# P2ry13 (P2Y purinoceptor 13) in Mus musculus

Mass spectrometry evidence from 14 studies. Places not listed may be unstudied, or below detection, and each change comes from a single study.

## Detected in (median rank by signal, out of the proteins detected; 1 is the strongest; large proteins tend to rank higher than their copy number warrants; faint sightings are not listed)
* splenic red pulp macrophages	rank 1300 of 6400 (1 study)
* microglia	rank 1400 of 6300 (7 studies, 740 to 3500)
* cultured microglia	rank 2300 of 7000 (1 study)
* liver-recruited macrophages	rank 2600 of 4600 (1 study)
* spleen	rank 4500 of 8100 (3 studies, 4300 to 4600)
* spinal cord macrophages	rank 4600 of 8400 (1 study)

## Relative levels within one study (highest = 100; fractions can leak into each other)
* microglia 100, cultured microglia 39

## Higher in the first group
* MARCH1 overexpression vs control vector — cell-surface proteins captured from mouse M1 myeloid leukemia cells — 2.1x (n=5)
* 4 weeks vs 1 week of age — spleen of C57BL/6J mice — 3.3x (n=10)

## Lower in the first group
* APP NL-G-F knock-in vs wild type, 12 months old — CD11b-positive microglia isolated from cerebrum of mice — 2x (n=3)